## Xenopus laevis 53BP1, 53BP1 protein [Q4U2I1]

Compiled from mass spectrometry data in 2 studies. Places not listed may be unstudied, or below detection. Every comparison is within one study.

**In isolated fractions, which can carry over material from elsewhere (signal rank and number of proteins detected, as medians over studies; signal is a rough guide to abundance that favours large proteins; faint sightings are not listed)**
egg extract, chromatin; no. 46 of 1100 (1 study)

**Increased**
UV-C (2000 J/m2) treated vs untreated sperm chromatin, both in mock-depleted extract [chromatin-bound proteins from sperm chromatin incubated in Xenopus laevis egg extract]: 2.3x (n=4)
Polk depletion vs mock depletion, on UV-C treated sperm chromatin [chromatin-bound proteins from sperm chromatin incubated in Xenopus laevis egg extract]: 3.6x (n=4)
Rev1 depletion vs mock depletion, on UV-C treated sperm chromatin [chromatin-bound proteins from sperm chromatin incubated in Xenopus laevis egg extract]: 1.9x (n=4)